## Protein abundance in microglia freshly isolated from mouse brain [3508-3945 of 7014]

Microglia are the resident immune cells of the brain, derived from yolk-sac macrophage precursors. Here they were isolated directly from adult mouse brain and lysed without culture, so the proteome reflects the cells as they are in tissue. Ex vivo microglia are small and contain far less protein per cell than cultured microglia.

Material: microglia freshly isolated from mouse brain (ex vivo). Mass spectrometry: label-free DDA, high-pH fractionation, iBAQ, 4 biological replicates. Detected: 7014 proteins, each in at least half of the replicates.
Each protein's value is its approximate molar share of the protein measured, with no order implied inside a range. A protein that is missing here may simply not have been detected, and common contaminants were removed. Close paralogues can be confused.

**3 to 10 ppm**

| Gene | Description |
| --- | --- |
| Adam10 | Disintegrin and metalloproteinase domain-containing protein 10 |
| Adap1 | ArfGAP with dual PH domains 1 |
| Adck1 | AarF domain-containing protein kinase 1 |
| Agl | Glycogen debranching enzyme |
| Akap9 | A-kinase anchor protein 9 |
| Akirin2 | Akirin-2 |
| Alg11 | GDP-Man:Man(3)GlcNAc(2)-PP-Dol alpha-1,2-mannosyltransferase |
| Alg13 | UDP-N-acetylglucosamine transferase subunit ALG13 |
| Alkbh3 | Alpha-ketoglutarate-dependent dioxygenase alkB homolog 3 |
| Ank1 | Ankyrin-1 |
| Ankle2 | Ankyrin repeat and LEM domain-containing protein 2 |
| Ano10 | Anoctamin-10 |
| Ap4s1 | AP-4 complex subunit sigma-1 |
| Arap3 | Arf-GAP with Rho-GAP domain, ANK repeat and PH domain-containing protein 3 |
| Arfrp1 | ADP-ribosylation factor-related protein 1 |
| Arhgap22 | Rho GTPase-activating protein 22 |
| Arl14ep | ARL14 effector protein |
| Arl5a | ADP-ribosylation factor-like protein 5A |
| Armc1 | Armadillo repeat-containing protein 1 |
| Arnt | Aryl hydrocarbon receptor nuclear translocator |
| Asap1 | Arf-GAP with SH3 domain, ANK repeat and PH domain-containing protein 1 |
| Atad2b | ATPase family, AAA domain containing 2B |
| Atf2 | Cyclic AMP-dependent transcription factor ATF-2 |
| Atp2c1 | Calcium-transporting ATPase type 2C member 1 |
| Atxn1l | Ataxin-1-like |
| Banp | Protein BANP |
| Baz2b | Bromodomain adjacent to zinc finger domain protein 2B |
| Bcl10 | B-cell lymphoma/leukemia 10 |
| Bcs1l | Mitochondrial chaperone BCS1 |
| Bhlhe41 | Class E basic helix-loop-helix protein 41 |
| Bicra | BRD4-interacting chromatin-remodeling complex-associated protein |
| Bmi1 | Polycomb complex protein BMI-1 |
| Bms1 | BMS1 homolog, ribosome assembly protein (Yeast) |
| Bnip3l | BCL2/adenovirus E1B 19 kDa protein-interacting protein 3-like |
| Borcs6 | BLOC-1-related complex subunit 6 |
| Brd1 | Bromodomain-containing protein 1 |
| Brd7 | Bromodomain-containing protein 7 |
| Brf1 | Transcription factor IIIB 90 kDa subunit |
| Brms1 | Breast cancer metastasis-suppressor 1 homolog |
| Brpf1 | Peregrin |
| Bud13 | BUD13 homolog |
| Cadm4 | Cell adhesion molecule 4 |
| Cbl | E3 ubiquitin-protein ligase CBL |
| Cbr2 | Carbonyl reductase [NADPH] 2 |
| Ccdc167 | Coiled-coil domain-containing protein 167 |
| Ccdc51 | Mitochondrial potassium channel |
| Ccdc97 | Coiled-coil domain-containing protein 97 |
| Ccnc | Cyclin-C |
| Ccnd1 | G1/S-specific cyclin-D1 |
| Ccnt1 | Cyclin-T1 |
| Cd34 | Hematopoietic progenitor cell antigen CD34 |
| Cd84 | SLAM family member 5 |
| Cd86 | T-lymphocyte activation antigen CD86 |
| Cdc26 | Anaphase-promoting complex subunit CDC26 |
| Cdc42bpb | Serine/threonine-protein kinase MRCK beta |
| Cdc42ep4 | Cdc42 effector protein 4 |
| Cdk7 | Cyclin-dependent kinase 7 |
| Cebpz | CCAAT/enhancer-binding protein zeta |
| Cetn3 | Centrin-3 |
| Chd1 | Chromodomain-helicase-DNA-binding protein 1 |
| Ciao3 | Cytosolic iron-sulfur assembly component 3 |
| Cic | Protein capicua homolog |
| Cisd3 | CDGSH iron-sulfur domain-containing protein 3, mitochondrial |
| Ciz1 | CDKN1A interacting zinc finger protein 1 |
| Cln8 | Protein CLN8 |
| Clstn1 | Calsyntenin-1 |
| Clu | Clusterin |
| Cmpk2 | UMP-CMP kinase 2, mitochondrial |
| Cmtm4 | CKLF-like MARVEL transmembrane domain-containing protein 4 |
| Cog4 | Conserved oligomeric Golgi complex subunit 4 |
| Commd8 | COMM domain-containing protein 8 |
| Cox20 | Cytochrome c oxidase assembly protein COX20, mitochondrial |
| Cpox | Oxygen-dependent coproporphyrinogen-III oxidase, mitochondrial |
| Cpq | Carboxypeptidase Q |
| Crot | Peroxisomal carnitine O-octanoyltransferase |
| Crtc3 | CREB-regulated transcription coactivator 3 |
| Cstf2t | Cleavage stimulation factor subunit 2 tau variant |
| Ctnna1 | Catenin alpha-1 |
| Cul4a | Cullin-4A |
| Cuta | Protein CutA |
| Cwc25 | Pre-mRNA-splicing factor CWC25 homolog |
| Dapp1 | Dual adapter for phosphotyrosine and 3-phosphotyrosine and 3-phosphoinositide |
| Dcaf13 | DDB1- and CUL4-associated factor 13 |
| Dck | Deoxycytidine kinase |
| Dcun1d2 | DCN1-like protein 2 |
| Ddx52 | Probable ATP-dependent RNA helicase DDX52 |
| Des | Desmin |
| Dhrs11 | Dehydrogenase/reductase SDR family member 11 |
| Dhx29 | ATP-dependent RNA helicase DHX29 |
| Dhx34 | Probable ATP-dependent RNA helicase DHX34 |
| Dis3l2 | DIS3-like exonuclease 2 |
| Dnaja4 | DnaJ homolog subfamily A member 4 |
| Dnajb4 | DnaJ homolog subfamily B member 4 |
| Dnajc17 | DnaJ homolog subfamily C member 17 |
| Dnase2 | Deoxyribonuclease-2-alpha |
| Dnm1 | Dynamin-1 |
| Dnttip1 | Deoxynucleotidyltransferase terminal-interacting protein 1 |
| Dock1 | Dedicator of cytokinesis protein 1 |
| Dram2 | DNA damage-regulated autophagy modulator protein 2 |
| Dst | Dystonin |
| Eaf1 | ELL-associated factor 1 |
| Elp2 | Elongator complex protein 2 |
| Elp3 | Elongator complex protein 3 |
| Emc10 | ER membrane protein complex subunit 10 |
| Eogt | EGF domain-specific O-linked N-acetylglucosamine transferase |
| Ep300 | Histone acetyltransferase p300 |
| Epb41l3 | Band 4.1-like protein 3 |
| Epb42 | Protein 4.2 |
| Ercc4 | DNA repair endonuclease XPF |
| Erf | ETS domain-containing transcription factor ERF |
| Etnppl | Ethanolamine-phosphate phospho-lyase |
| Exoc1 | Exocyst complex component 1 |
| Exoc3 | Exocyst complex component 3 |
| Exoc4 | Exocyst complex component 4 |
| Exog | Nuclease EXOG, mitochondrial |
| Ezh1 | Histone-lysine N-methyltransferase EZH1 |
| Fam120c | Constitutive coactivator of PPAR-gamma-like protein 2 |
| Fam151b | Protein FAM151B |
| Fam162a | Protein FAM162A |
| Fam20b | Glycosaminoglycan xylosylkinase |
| Fbxo38 | F-box only protein 38 |
| Fbxo7 | F-box only protein 7 |
| Fcsk | L-fucose kinase |
| Fdxr | NADPH:adrenodoxin oxidoreductase, mitochondrial |
| Fes | Tyrosine-protein kinase Fes/Fps |
| Flii | Protein flightless-1 homolog |
| Fmnl2 | Formin-like protein 2 |
| Fnbp4 | Formin-binding protein 4 |
| Foxk2 | Forkhead box protein K2 |
| Fra10ac1 | Protein FRA10AC1 homolog |
| Fxr2 | RNA-binding protein FXR2 |
| Gab2 | GRB2-associated-binding protein 2 |
| Gak | Cyclin-G-associated kinase |
| Galnt4 | Polypeptide N-acetylgalactosaminyltransferase 4 |
| Gcc2 | GRIP and coiled-coil domain-containing protein 2 |
| Gda | Guanine deaminase |
| Ghdc | GH3 domain-containing protein |
| Gid8 | Glucose-induced degradation protein 8 homolog |
| Git1 | ARF GTPase-activating protein GIT1 |
| Gle1 | mRNA export factor GLE1 |
| Glt8d1 | Glycosyltransferase 8 domain-containing protein 1 |
| Gna15 | Guanine nucleotide-binding protein subunit alpha-15 |
| Golga3 | Golgin subfamily A member 3 |
| Golga4 | Golgin subfamily A member 4 |
| Golim4 | Golgi integral membrane protein 4 |
| Golph3 | Golgi phosphoprotein 3 |
| Golph3l | Golgi phosphoprotein 3-like |
| Gpatch8 | G patch domain-containing protein 8 |
| Gstt1 | Glutathione S-transferase theta-1 |
| H1-6 | Histone H1t |
| Haao | 3-hydroxyanthranilate 3,4-dioxygenase |
| Heatr5a | HEAT repeat-containing protein 5A |
| Hmbox1 | Homeobox-containing protein 1 |
| Hmg20b | SWI/SNF-related matrix-associated actin-dependent regulator of chromatin subfamily E member 1-related |
| Hmgxb4 | High mobility group protein 2-like 1 |
| Hps1 | BLOC-3 complex member HPS1 |
| Hps4 | BLOC-3 complex member HPS4 |
| Hspa12b | Heat shock 70 kDa protein 12B |
| Hspa13 | Heat shock 70 kDa protein 13 |
| Hspa2 | Heat shock-related 70 kDa protein 2 |
| Iba57 | Iron-sulfur cluster assembly factor IBA57, mitochondrial |
| Igsf6 | Immunoglobulin superfamily member 6 |
| Ikbkb | Inhibitor of nuclear factor kappa-B kinase subunit beta |
| Imp3 | U3 small nucleolar ribonucleoprotein protein IMP3 |
| Inip | SOSS complex subunit C |
| Ints2 | Integrator complex subunit 2 |
| Ints6l | Integrator complex subunit 6-like |
| Ipo13 | Importin-13 |
| Itch | E3 ubiquitin-protein ligase Itchy |
| Itgb3 | Integrin beta-3 |
| Itm2c | Integral membrane protein 2C |
| Jag1 | Protein jagged-1 |
| Jam3 | Junctional adhesion molecule C |
| Kansl2 | KAT8 regulatory NSL complex subunit 2 |
| Kat5 | Histone acetyltransferase KAT5 |
| Kctd21 | BTB/POZ domain-containing protein KCTD21 |
| Kdm5a | Lysine-specific demethylase 5A |
| Khdc4 | KH homology domain-containing protein 4 |
| Khk | Ketohexokinase |
| Kiaa2013 | Uncharacterized protein KIAA2013 |
| Kif13b | Kinesin-like protein |
| Kif3b | Kinesin-like protein KIF3B |
| Kin | DNA/RNA-binding protein KIN17 |
| Klf13 | Krueppel-like factor 13 |
| Klhl6 | Kelch-like protein 6 |
| Larp4b | La-related protein 4B |
| Lclat1 | Lysocardiolipin acyltransferase 1 |
| Lgals8 | Galectin-8 |
| Lig3 | DNA ligase 3 |
| Lrch1 | Leucine-rich repeat and calponin homology domain-containing protein 1 |
| Lrch4 | Leucine-rich repeat and calponin homology domain-containing protein 4 |
| Maf | Transcription factor Maf |
| Man1b1 | Endoplasmic reticulum mannosyl-oligosaccharide 1,2-alpha-mannosidase |
| Man2a1 | Alpha-mannosidase 2 |
| Mapt | Microtubule-associated protein tau |
| Matk | Megakaryocyte-associated tyrosine-protein kinase |
| Mcat | Malonyl-CoA-acyl carrier protein transacylase, mitochondrial |
| Mcm3ap | Germinal-center associated nuclear protein |
| Mdn1 | Midasin |
| Me1 | NADP-dependent malic enzyme |
| Med15 | Mediator of RNA polymerase II transcription subunit 15 |
| Med18 | Mediator of RNA polymerase II transcription subunit 18 |
| Med22 | Mediator of RNA polymerase II transcription subunit 22 |
| Med24 | Mediator of RNA polymerase II transcription subunit 24 |
| Med31 | Mediator of RNA polymerase II transcription subunit 31 |
| Mef2d | Myocyte-specific enhancer factor 2D |
| Mettl14 | N(6)-adenosine-methyltransferase non-catalytic subunit METTL14 |
| Mettl26 | Methyltransferase-like 26 |
| Mff | Mitochondrial fission factor |
| Mfsd1 | Lysosomal dipeptide transporter MFSD1 |
| Mgat2 | Alpha-1,6-mannosyl-glycoprotein 2-beta-N-acetylglucosaminyltransferase |
| Micos10 | MICOS complex subunit Mic10 |
| Minpp1 | Multiple inositol polyphosphate phosphatase 1 |
| Mlst8 | Target of rapamycin complex subunit LST8 |
| Mlycd | Malonyl-CoA decarboxylase, mitochondrial |
| Mmab | Corrinoid adenosyltransferase MMAB |
| Mob3a | MOB kinase activator 3A |
| Mob3c | MOB kinase activator 3C |
| Morc2a | ATPase MORC2A |
| Mospd2 | Motile sperm domain-containing protein 2 |
| Mphosph8 | M-phase phosphoprotein 8 |
| Mrrf | Ribosome-recycling factor, mitochondrial |
| Mta3 | Metastasis-associated protein MTA3 |
| Mthfs | 5-formyltetrahydrofolate cyclo-ligase |
| Mtres1 | Mitochondrial transcription rescue factor 1 |
| Myh14 | Myosin-14 |
| Myl1/Myl3 | Myosin light chain 1/3, skeletal muscle isoform |
| Naa30 | N-alpha-acetyltransferase 30 |
| Nat2 | Arylamine N-acetyltransferase 2 |
| Ncstn | Nicastrin |
| Ndufaf3 | NADH dehydrogenase [ubiquinone] 1 alpha subcomplex assembly factor 3 |
| Nebl | LIM zinc-binding domain-containing Nebulette |
| Nemf | Ribosome quality control complex subunit NEMF |
| Nfam1 | NFAT activation molecule 1 |
| Nhlrc3 | NHL repeat-containing protein 3 |
| Nipsnap1 | Protein NipSnap homolog 1 |
| Noc3l | Nucleolar complex protein 3 homolog |
| Nol6 | Nucleolar protein 6 |
| Nop53 | Ribosome biogenesis protein NOP53 |
| Nsd3 | Histone-lysine N-methyltransferase NSD3 |
| Nsun6 | tRNA (cytosine(72)-C(5))-methyltransferase NSUN6 |
| Nt5c3b | 7-methylguanosine phosphate-specific 5'-nucleotidase |
| Nthl1 | Endonuclease III-like protein 1 |
| Nudcd3 | NudC domain-containing protein 3 |
| Nufip2 | FMR1-interacting protein NUFIP2 |
| Odf2 | Outer dense fiber protein 2 |
| Oga | Protein O-GlcNAcase |
| Opa3 | Optic atrophy 3 protein homolog |
| Oplah | 5-oxoprolinase |
| Osbpl1a | Oxysterol-binding protein-related protein 1 |
| Otud6b | Deubiquitinase OTUD6B |
| Oxa1l | Mitochondrial inner membrane protein OXA1L |
| Oxr1 | Oxidation resistance protein 1 |
| Pacs2 | Phosphofurin acidic cluster sorting protein 2 |
| Parp12 | Protein mono-ADP-ribosyltransferase PARP12 |
| Parp14 | Protein mono-ADP-ribosyltransferase PARP14 |
| Pbx2 | Pre-B-cell leukemia transcription factor 2 |
| Pcf11 | Pre-mRNA cleavage complex 2 protein Pcf11 |
| Phc2 | Polyhomeotic-like protein 2 |
| Phf1 | PHD finger protein 1 |
| Phf14 | PHD finger protein 14 |
| Phf8 | Histone lysine demethylase PHF8 |
| Phip | PH-interacting protein |
| Pias1 | E3 SUMO-protein ligase PIAS1 |
| Pip4p2 | Type 2 phosphatidylinositol 4,5-bisphosphate 4-phosphatase |
| Plbd2 | Putative phospholipase B-like 2 |
| Plcg1 | 1-phosphatidylinositol 4,5-bisphosphate phosphodiesterase gamma-1 |
| Plekho2 | Pleckstrin homology domain-containing family O member 2 |
| Plpp3 | Phospholipid phosphatase 3 |
| Pofut1 | GDP-fucose protein O-fucosyltransferase 1 |
| Poglut3 | Protein O-glucosyltransferase 3 |
| Pold3 | DNA polymerase delta subunit 3 |
| Pold4 | DNA polymerase delta subunit 4 |
| Polr1e | DNA-directed RNA polymerase I subunit RPA49 |
| Polr3k | DNA-directed RNA polymerase III subunit RPC10 |
| Pop1 | Processing of precursor 1, ribonuclease P/MRP family, (S. cerevisiae) |
| Pop5 | Ribonuclease P/MRP protein subunit POP5 |
| Ppcs | Phosphopantothenate--cysteine ligase |
| Ppp2r5c | Serine/threonine-protein phosphatase 2A 56 kDa regulatory subunit gamma isoform |
| Ppp2r5e | Serine/threonine-protein phosphatase 2A 56 kDa regulatory subunit epsilon isoform |
| Ppp3cb | Serine/threonine-protein phosphatase 2B catalytic subunit beta isoform |
| Prkab1 | 5'-AMP-activated protein kinase subunit beta-1 |
| Prkaca | cAMP-dependent protein kinase catalytic subunit alpha |
| Prr12 | Proline-rich protein 12 |
| Prrc2a | Protein PRRC2A |
| Ptdss2 | Phosphatidylserine synthase 2 |
| Ptk2b | Protein-tyrosine kinase 2-beta |
| Ptn | Pleiotrophin |
| Ptpn23 | Tyrosine-protein phosphatase non-receptor type 23 |
| Ptpra | Receptor-type tyrosine-protein phosphatase alpha |
| Pusl1 | tRNA pseudouridine synthase-like 1 |
| Q5XFZ0 | UPF0711 protein C18orf21 homolog |
| Q6PIU9 | Uncharacterized protein FLJ45252 homolog |
| Q8C3W1 | Uncharacterized protein C1orf198 homolog |
| Q8C5K5 | Uncharacterized protein CXorf38 homolog |
| Q8VE95 | UPF0598 protein C8orf82 homolog |
| Q922M7 | Ashwin |
| Rab24 | Ras-related protein Rab-24 |
| Rab2b | Ras-related protein Rab-2B |
| Rab3d | Ras-related protein Rab-3D |
| Rabgap1 | Rab GTPase-activating protein 1 |
| Rabl6 | Rab-like protein 6 |
| Rad1 | Cell cycle checkpoint protein RAD1 |
| Rasa1 | Ras GTPase-activating protein 1 |
| Rb1 | Retinoblastoma-associated protein |
| Rbfox2/Rbfox1 | RNA binding protein fox-1 homolog 2 |
| Rbm19 | Probable RNA-binding protein 19 |
| Rcbtb2 | RCC1 and BTB domain-containing protein 2 |
| Rcn1 | Reticulocalbin-1 |
| Recql | ATP-dependent DNA helicase Q1 |
| Rimoc1 | RAB7A-interacting MON1-CCZ1 complex subunit 1 |
| Rin3 | Ras and Rab interactor 3 |
| Rmc1 | Regulator of MON1-CCZ1 complex |
| Rmnd5a | E3 ubiquitin-protein ligase RMND5A |
| Rnf13 | E3 ubiquitin-protein ligase RNF13 |
| Rnf213 | E3 ubiquitin-protein ligase RNF213 |
| Rnf220 | E3 ubiquitin-protein ligase Rnf220 |
| Rock1 | Rho-associated protein kinase 1 |
| Rpp25l | Ribonuclease P protein subunit p25-like protein |
| Rpp38 | Ribonuclease P protein subunit p38 |
| Rreb1 | Ras-responsive element-binding protein 1 |
| Rrp15 | RRP15-like protein |
| Rrp8 | Ribosomal RNA-processing protein 8 |
| Rrs1 | Ribosome biogenesis regulatory protein homolog |
| Rsbn1l | Round spermatid basic protein 1-like |
| Rsrp1 | Arginine/serine-rich protein 1 |
| Rwdd1 | RWD domain-containing protein 1 |
| S100a16 | Protein S100-A16 |
| Scnm1 | Sodium channel modifier 1 |
| Sde2 | Splicing regulator SDE2 |
| Sec24a | Protein transport protein Sec24A |
| Sel1l | Protein sel-1 homolog 1 |
| Selenos | Selenoprotein S |
| Selplg | P-selectin glycoprotein ligand 1 |
| Senp1 | Sentrin-specific protease 1 |
| Septin6 | Septin-6 |
| Setd2 | Histone-lysine N-methyltransferase SETD2 |
| Slain2 | SLAIN motif-containing protein 2 |
| Slc25a22 | Mitochondrial glutamate carrier 1 |
| Slc27a4 | Long-chain fatty acid transport protein 4 |
| Slc35f6 | Solute carrier family 35 member F6 |
| Slc38a10 | Solute carrier family 38 member 10 |
| Slc41a3 | Solute carrier family 41 member 3 |
| Slc9a8 | Sodium/hydrogen exchanger 8 |
| Smad1 | Mothers against decapentaplegic homolog 1 |
| Smg9 | Nonsense-mediated mRNA decay factor SMG9 |
| Snapin | SNARE-associated protein Snapin |
| Sncg | Gamma-synuclein |
| Snta1 | Alpha-1-syntrophin |
| Snx15 | Sorting nexin-15 |
| Sort1 | Sortilin |
| Sowahc | Ankyrin repeat domain-containing protein SOWAHC |
| Sp140 | Sp140 nuclear body protein |
| Spag9 | C-Jun-amino-terminal kinase-interacting protein 4 |
| Spast | Spastin |
| Spock2 | Testican-2 |
| Spout1 | 28S rRNA (uridine-N(3))-methyltransferase |
| Sptb | Spectrin beta chain, erythrocytic |
| Sptlc2 | Serine palmitoyltransferase 2 |
| Spty2d1 | Protein SPT2 homolog |
| Srcap | Snf2-related CREBBP activator protein |
| St14 | Suppressor of tumorigenicity 14 protein homolog |
| Stam | Signal transducing adapter molecule 1 |
| Strbp | Spermatid perinuclear RNA-binding protein |
| Stxbp5 | Syntaxin-binding protein 5 |
| Sun1 | SUN domain-containing protein 1 |
| Svbp | Small vasohibin-binding protein |
| Szrd1 | SUZ RNA-binding domain-containing |
| Tal1 | T-cell acute lymphocytic leukemia protein 1 homolog |
| Tamm41 | Phosphatidate cytidylyltransferase, mitochondrial |
| Taok3 | Serine/threonine-protein kinase TAO3 |
| Tap1 | Antigen peptide transporter 1 |
| Tbc1d17 | TBC1 domain family member 17 |
| Tbcc | Tubulin-specific chaperone C |
| Tbcd | Tubulin-specific chaperone D |
| Tdp1 | Tyrosyl-DNA phosphodiesterase 1 |
| Tgfb1 | Transforming growth factor beta-1 proprotein |
| Thtpa | Thiamine-triphosphatase |
| Tia1 | Cytotoxic granule associated RNA binding protein TIA1 |
| Timm17b | Mitochondrial import inner membrane translocase subunit Tim17-B |
| Tk2 | Thymidine kinase 2, mitochondrial |
| Tkfc | Triokinase/FMN cyclase |
| Tle4 | Transducin-like enhancer protein 4 |
| Tlk2 | Serine/threonine-protein kinase tousled-like 2 |
| Tmem115 | Transmembrane protein 115 |
| Tmem120a | Transmembrane protein 120A |
| Tmem126a | Transmembrane protein 126A |
| Tmem129 | E3 ubiquitin-protein ligase TM129 |
| Tmem254 | Transmembrane protein 254 |
| Tmem63a | Mechanosensitive cation channel TMEM63A |
| Tmem9b | Transmembrane protein 9B |
| Tnpo2 | Transportin-2 |
| Tns1 | Tensin-1 |
| Tor1aip2 | Torsin-1A-interacting protein 2 |
| Tor2a | Torsin-2A |
| Tprkb | EKC/KEOPS complex subunit Tprkb |
| Trafd1 | TRAF-type zinc finger domain-containing protein 1 |
| Trappc11 | Trafficking protein particle complex subunit 11 |
| Trappc12 | Trafficking protein particle complex subunit 12 |
| Trappc2l | Trafficking protein particle complex subunit 2-like protein |
| Trappc8 | Trafficking protein particle complex 8 |
| Trim2 | Tripartite motif-containing protein 2 |
| Trim24 | Transcription intermediary factor 1-alpha |
| Trim56 | E3 ubiquitin-protein ligase TRIM56 |
| Trim65 | E3 ubiquitin-protein ligase TRIM65 |
| Trmt1 | tRNA (guanine(26)-N(2))-dimethyltransferase |
| Tsc22d4 | TSC22 domain family protein 4 |
| Tsen34 | tRNA-splicing endonuclease subunit Sen34 |
| Tspan13 | Tetraspanin-13 |
| Tspan14 | Tetraspanin-14 |
| Tspan7 | Tetraspanin-7 |
| Tubgcp2 | Gamma-tubulin complex component 2 |
| Tubgcp3 | Gamma-tubulin complex component 3 |
| Ubac2 | Ubiquitin-associated domain-containing protein 2 |
| Uhrf2 | E3 ubiquitin-protein ligase UHRF2 |
| Uimc1 | BRCA1-A complex subunit RAP80 |
| Usp19 | Ubiquitin carboxyl-terminal hydrolase 19 |
| Virma | Protein virilizer homolog |
| Vkorc1l1 | Vitamin K epoxide reductase complex subunit 1-like protein 1 |
| Vps33b | Vacuolar protein sorting-associated protein 33B |
| Vps39 | Vam6/Vps39-like protein |
| Vps41 | Vacuolar protein sorting-associated protein 41 homolog |
| Wbp4 | WW domain-binding protein 4 |
| Wdfy4 | WD repeat- and FYVE domain-containing protein 4 |
| Wdr48 | WD repeat-containing protein 48 |
| Wdr55 | WD repeat-containing protein 55 |
| Wdr74 | WD repeat-containing protein 74 |
| Wdr83 | WD repeat domain-containing protein 83 |
| Wls | Protein wntless homolog |
| Xpo5 | Exportin-5 |
| Xrcc4 | DNA repair protein XRCC4 |
| Yif1a | Protein YIF1A |
| Zbtb2 | Zinc finger and BTB domain containing 2 |
| Zbtb20 | Zinc finger and BTB domain-containing protein 20 |
| Zfand3 | AN1-type zinc finger protein 3 |
| Zfhx3 | Zinc finger homeobox protein 3 |
| Zfyve19 | Abscission/NoCut checkpoint regulator |
| Zmym4 | Zinc finger MYM-type protein 4 |